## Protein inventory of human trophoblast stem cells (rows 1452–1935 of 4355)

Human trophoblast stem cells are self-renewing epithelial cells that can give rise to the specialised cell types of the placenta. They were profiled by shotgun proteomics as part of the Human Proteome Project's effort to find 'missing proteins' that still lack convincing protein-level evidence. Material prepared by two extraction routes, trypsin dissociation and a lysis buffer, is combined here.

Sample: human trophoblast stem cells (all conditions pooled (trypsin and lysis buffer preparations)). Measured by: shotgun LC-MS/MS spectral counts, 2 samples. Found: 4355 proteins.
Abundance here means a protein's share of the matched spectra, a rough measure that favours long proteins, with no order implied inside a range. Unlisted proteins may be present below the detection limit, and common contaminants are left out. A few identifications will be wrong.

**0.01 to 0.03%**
AARS2 [Q5JTZ9]; ABCG2 [Q9UNQ0]; ABHD10 [Q9NUJ1]; ABHD12 [Q8N2K0]; ABI1 [Q8IZP0]; ACAD9 [Q9H845]; ACBD3 [Q9H3P7]; ACSL4 [O60488]; ACTBL2 [Q562R1]; ACTG1 [P63261]; ADPRS [Q9NX46].
ADSL [P30566]; AFG2A [Q8NB90]; AGO2 [Q9UKV8]; AHCTF1 [Q8WYP5]; AIP [O00170]; AK3 [Q9UIJ7]; AK4 [P27144]; AKAP8L [Q9ULX6]; ANKS1A [Q92625]; AP1G1 [O43747]; AP3B1 [O00203].
AP3M1 [Q9Y2T2]; AP3S1 [Q92572]; APOOL [Q6UXV4]; APP [P05067]; ARFGAP1 [Q8N6T3]; ARFGAP2 [Q8N6H7]; ARHGEF1 [Q92888]; ARHGEF2 [Q92974]; ARHGEF7 [Q14155]; ARID1A [O14497]; ARIH1 [Q9Y4X5].
ARPC5L [Q9BPX5]; ASH2L [Q9UBL3]; ASMTL [O95671]; ATL3 [Q6DD88]; ATOX1 [O00244]; ATP5F1C [P36542]; ATP5PO [P48047]; AUP1 [Q9Y679]; BABAM1 [Q9NWV8]; BAZ1B [Q9UIG0]; BCL2L13 [Q9BXK5].
BCR [P11274]; BIRC6 [Q9NR09]; BOP1 [Q14137]; BRCC3 [P46736]; BYSL [Q13895]; BZW1 [Q7L1Q6]; CAB39L [Q9H9S4]; CAMSAP2 [Q08AD1]; CASK [O14936]; CASP3 [P42574]; CAVIN1 [Q6NZI2].
CBX1 [P83916]; CCDC124 [Q96CT7]; CCDC22 [O60826]; CD276 [Q5ZPR3]; CDC42BPA [Q5VT25]; CDK11B [P21127]; CDK2 [P24941]; CDK5RAP3 [Q96JB5]; CDKN1C [P49918]; CHERP [Q8IWX8]; CHLSN [Q9BRJ6].
CHMP4B [Q9H444]; CHP1 [Q99653]; CIAPIN1 [Q6FI81]; CISD1 [Q9NZ45]; CLNS1A [P54105]; CLPP [Q16740]; CNP [P09543]; CNPY2 [Q9Y2B0]; COG3 [Q96JB2]; COL12A1 [Q99715]; COL4A2 [P08572].
COL6A1 [P12109]; COLEC12 [Q5KU26]; COPG2 [Q9UBF2]; COPZ1 [P61923]; COTL1 [Q14019]; CPSF1 [Q10570]; CPSF7 [Q8N684]; CPT2 [P23786]; CRABP2 [P29373]; CRAT [P43155]; CTBP2 [P56545].
CTNNBL1 [Q8WYA6]; CTR9 [Q6PD62]; CTSC [P53634]; CTSH [P09668]; CTSL [P07711]; CUL3 [Q13618]; CWC27 [Q6UX04]; CYRIA [Q9H0Q0]; DAG1 [Q14118]; DBT [P11182]; DCPS [Q96C86].
DCUN1D1 [Q96GG9]; DDI2 [Q5TDH0]; DDX23 [Q9BUQ8]; DDX27 [Q96GQ7]; DDX42 [Q86XP3]; DECR1 [Q16698]; DENR [O43583]; DHRS1 [Q96LJ7]; DHX29 [Q7Z478]; DIABLO [Q9NR28]; DIS3L2 [Q8IYB7].
DKC1 [O60832]; DLAT [P10515]; DNAJA3 [Q96EY1]; DNAJB1 [P25685]; DNTTIP2 [Q5QJE6]; DTYMK [P23919]; DUT [P33316]; DYNLRB1 [Q9NP97]; DYSF [O75923]; ECI2 [O75521]; EEFSEC [P57772].
EFL1 [Q7Z2Z2]; EHBP1 [Q8NDI1]; EIF1AX [P47813]; EIF2AK2 [P19525]; EIF2B2 [P49770]; EIF2B3 [Q9NR50]; EIF4B [P23588]; EIF4G3 [O43432]; EIF4H [Q15056]; ELAC2 [Q9BQ52]; EMC1 [Q8N766].
EMC2 [Q15006]; EMC8 [O43402]; EMD [P50402]; EML2 [O95834]; ENO3 [P13929]; EPHA2 [P29317]; ERCC6L [Q2NKX8]; ESRP1 [Q6NXG1]; ETFB [P38117]; EXOC2 [Q96KP1]; EXOC6B [Q9Y2D4].
EXOC8 [Q8IYI6]; FADS2 [O95864]; FAF2 [Q96CS3]; FAHD2A [Q96GK7]; FAM114A2 [Q9NRY5]; FAM50A [Q14320]; FHOD1 [Q9Y613]; FIP1L1 [Q6UN15]; FKBP15 [Q5T1M5]; FLOT1 [O75955]; FMNL2 [Q96PY5].
FNDC3B [Q53EP0]; FSD1 [Q9BTV5]; FXR2 [P51116]; GAK [O14976]; GALE [Q14376]; GALK1 [P51570]; GATAD2A [Q86YP4]; GBE1 [Q04446]; GLRX5 [Q86SX6]; GNAS [Q5JWF2]; GNE [Q9Y223].
GNL1 [P36915]; GNL3 [Q9BVP2]; GOLIM4 [O00461]; GOLPH3 [Q9H4A6]; GORASP2 [Q9H8Y8]; GPS1 [Q13098]; GRIPAP1 [Q4V328]; GRPEL1 [Q9HAV7]; GRWD1 [Q9BQ67]; GSTM3 [P21266]; GTF2I [P78347].
GTPBP4 [Q9BZE4]; H2AX [P16104]; H2BC11 [P06899]; HACD3 [Q9P035]; HADH [Q16836]; HBS1L [Q9Y450]; HCCS [P53701]; HCFC1 [P51610]; HDAC2 [Q92769]; HECTD1 [Q9ULT8]; HECTD3 [Q5T447].
HEXA [P06865]; HMGB3 [O15347]; HNRNPUL1 [Q9BUJ2]; HOOK1 [Q9UJC3]; IGF2BP2 [Q9Y6M1]; IK [Q13123]; INA [Q16352]; IQGAP2 [Q13576]; ITGAV [P06756]; ITPA [Q9BY32]; ITPRID2 [P28290].
JPT1 [Q9UK76]; KIF11 [P52732]; KIF23 [Q02241]; KIF2C [Q99661]; KIF5C [O60282]; KYAT3 [Q6YP21]; L1CAM [P32004]; LAD1 [O00515]; LAMP2 [P13473]; LAMTOR1 [Q6IAA8]; LARP4 [Q71RC2].
LAS1L [Q9Y4W2]; LIG3 [P49916]; LIN28A [Q9H9Z2]; LLGL1 [Q15334]; LRRC1 [Q9BTT6]; LRRC40 [Q9H9A6]; LUC7L [Q9NQ29]; MAOA [P21397]; MAP2K2 [P36507]; MAPK3 [P27361]; MAPRE2 [Q15555].
MBOAT7 [Q96N66]; MCM5 [P33992]; MCMBP [Q9BTE3]; MCTS1 [Q9ULC4]; MESD [Q14696]; METAP2 [P50579]; METTL3 [Q86U44]; MLEC [Q14165]; MLF2 [Q15773]; MME [P08473]; MMUT [P22033].
MOV10 [Q9HCE1]; MPDZ [O75970]; MPST [P25325]; MRI1 [Q9BV20]; MRPL15 [Q9P015]; MRPL38 [Q96DV4]; MRPS27 [Q92552]; MRPS31 [Q92665]; MRPS35 [P82673]; MRPS7 [Q9Y2R9]; MTA2 [O94776].
MTAP [Q13126]; MTDH [Q86UE4]; MTHFD1L [Q6UB35]; MTHFD2 [P13995]; MTPN [P58546]; MTREX [P42285]; MXRA7 [P84157]; NCAPG [Q9BPX3]; NCAPH [Q15003]; NCEH1 [Q6PIU2]; NCK1 [P16333].
NDUFA10 [O95299]; NDUFA5 [Q16718]; NDUFV2 [P19404]; NECTIN2 [Q92692]; NELFB [Q8WX92]; NELFE [P18615]; NFKB2 [Q00653]; NIPSNAP1 [Q9BPW8]; NME2P1 [O60361]; NOC2L [Q9Y3T9]; NOLC1 [Q14978].
NPM3 [O75607]; NT5C2 [P49902]; NUDCD1 [Q96RS6]; NUDCD3 [Q8IVD9]; NUDT21 [O43809]; NUP37 [Q8NFH4]; NUP43 [Q8NFH3]; NUP50 [Q9UKX7]; OSBP [P22059]; OSBPL8 [Q9BZF1]; OSBPL9 [Q96SU4].
PAFAH1B3 [Q15102]; PAIP1 [Q9H074]; PARVA [Q9NVD7]; PAWR [Q96IZ0]; PBDC1 [Q9BVG4]; PBXIP1 [Q96AQ6]; PC [P11498]; PCYOX1 [Q9UHG3]; PCYT1A [P49585]; PDAP1 [Q13442]; PDCD6 [O75340].
PDHA1 [P08559]; PDLIM7 [Q9NR12]; PEA15 [Q15121]; PELP1 [Q8IZL8]; PES1 [O00541]; PEX19 [P40855]; PFDN5 [Q99471]; PGM2L1 [Q6PCE3]; PGP [A6NDG6]; PGRMC1 [O00264]; PHLDB2 [Q86SQ0].
PHPT1 [Q9NRX4]; PI4K2A [Q9BTU6]; PIK3C2A [O00443]; PIK3R1 [P27986]; PITPNA [Q00169]; PLD3 [Q8IV08]; PLOD2 [O00469]; PLRG1 [O43660]; PLXNB2 [O15031]; POFUT1 [Q9H488]; POLD1 [P28340].
POLR1C [O15160]; POLR1D [P0DPB6]; PPIL3 [Q9H2H8]; PPP1R18 [Q6NYC8]; PPP1R21 [Q6ZMI0]; PPP2R5D [Q14738]; PPP4C [P60510]; PPP4R3A [Q6IN85]; PPT1 [P50897]; PREB [Q9HCU5]; PRKAR1A [P10644].
PRMT1 [Q99873]; PRPSAP1 [Q14558]; PSAT1 [Q9Y617]; PSMB4 [P28070]; PSMB7 [Q99436]; PSMD10 [O75832]; PSMD9 [O00233]; PSTPIP2 [Q9H939]; PTCD3 [Q96EY7]; PTGR1 [Q14914]; PTPA [Q15257].
PTPN11 [Q06124]; PTPN12 [Q05209]; PUM1 [Q14671]; PUS7 [Q96PZ0]; PYGM [P11217]; Uncharacterized protein FLJ45252 (Q6ZSR9); RAB10 [P61026]; RAB14 [P61106]; RAB18 [Q9NP72]; RAB1B [Q9H0U4]; RAB21 [Q9UL25].
RAB35 [Q15286]; RAB3GAP1 [Q15042]; RAB6A [P20340]; RAB9A [P51151]; RAC1 [P63000]; RASA1 [P20936]; RBBP4 [Q09028]; RBM10 [P98175]; RBM26 [Q5T8P6]; RBM3 [P98179]; RBM4 [Q9BWF3].
RBM47 [A0AV96]; RCC2 [Q9P258]; RDH13 [Q8NBN7]; REPS1 [Q96D71]; RETSAT [Q6NUM9]; REXO2 [Q9Y3B8]; RHOT2 [Q8IXI1]; RIF1 [Q5UIP0]; RNF20 [Q5VTR2]; RNF213 [Q63HN8]; RNF40 [O75150].
RP2 [O75695]; RPL11 [P62913]; RPL13A [P40429]; RPL18 [Q07020]; RPL22 [P35268]; RPL26 [P61254]; RPL28 [P46779]; RPL31 [P62899]; RPL36 [Q9Y3U8]; RPRD1B [Q9NQG5]; RPS25 [P62851].
RPS27L [Q71UM5]; RPS6KA3 [P51812]; RPS6KA4 [O75676]; RPS7 [P62081]; RRAS2 [P62070]; SACM1L [Q9NTJ5]; SAMM50 [Q9Y512]; SAR1B [Q9Y6B6]; SCRN1 [Q12765]; SCYL1 [Q96KG9]; SDF4 [Q9BRK5].
SDHB [P21912]; SEC11A [P67812]; SEC16A [O15027]; SEC23A [Q15436]; SEMA7A [O75326]; SH3BGRL3 [Q9H299]; SHMT1 [P34896]; SKIC3 [Q6PGP7]; SKIC8 [Q9GZS3]; SLC12A2 [P55011]; SLC12A4 [Q9UP95].
SLC16A1 [P53985]; SLC25A1 [P53007]; SLC25A3 [Q00325]; SMARCA2 [P51531]; SMARCA4 [P51532]; SMARCC2 [Q8TAQ2]; SMARCE1 [Q969G3]; SNAP23 [O00161]; SNAP29 [O95721]; SNU13 [P55769]; SNW1 [Q13573].
SNX9 [Q9Y5X1]; SRPRB [Q9Y5M8]; SRSF10 [O75494]; SRSF11 [Q05519]; SRSF5 [Q13243]; SRSF9 [Q13242]; STK26 [Q9P289]; STRBP [Q96SI9]; STT3B [Q8TCJ2]; STUB1 [Q9UNE7]; STX12 [Q86Y82].
STXBP3 [O00186]; SUB1 [P53999]; SUCLA2 [Q9P2R7]; TARDBP [Q13148]; TBCB [Q99426]; TBRG4 [Q969Z0]; TCAF1 [Q9Y4C2]; TCIRG1 [Q13488]; TECR [Q9NZ01]; TEX10 [Q9NXF1]; THOC3 [Q96J01].
THUMPD1 [Q9NXG2]; TIMM13 [Q9Y5L4]; TIMM50 [Q3ZCQ8]; TIPRL [O75663]; TM9SF2 [Q99805]; TMEM165 [Q9HC07]; TMEM205 [Q6UW68]; TMTC3 [Q6ZXV5]; TMX3 [Q96JJ7]; TOMM22 [Q9NS69]; TPD52L1 [Q16890].
TRA2B [P62995]; TRAPPC8 [Q9Y2L5]; TRIO [O75962]; TRIP4 [Q15650]; TTC1 [Q99614]; TTC27 [Q6P3X3]; TXLNA [P40222]; TXNDC17 [Q9BRA2]; TXNDC9 [O14530]; U2AF1 [Q01081]; U2SURP [O15042].
UACA [Q9BZF9]; UBE2J1 [Q9Y385]; UBE2M [P61081]; UBE2V2 [Q15819]; UBE3A [Q05086]; UBR1 [Q8IWV7]; UBXN7 [O94888]; UFL1 [O94874]; UROD [P06132]; USP24 [Q9UPU5]; UTP14A [Q9BVJ6].
UTP15 [Q8TED0]; UTP20 [O75691]; UTRN [P46939]; VAMP3 [Q15836]; VCPIP1 [Q96JH7]; VIPAS39 [Q9H9C1]; VPS28 [Q9UK41]; VPS33B [Q9H267]; WASHC2C [Q9Y4E1]; WDR18 [Q9BV38]; WDR44 [Q5JSH3].
XAGE2 [Q96GT9]; XPO7 [Q9UIA9]; YARS2 [Q9Y2Z4]; YKT6 [O15498]; YME1L1 [Q96TA2]; YTHDF2 [Q9Y5A9]; YTHDF3 [Q7Z739]; ZCCHC8 [Q6NZY4]; ZFR [Q96KR1]; ZPR1 [O75312]; ZW10 [O43264].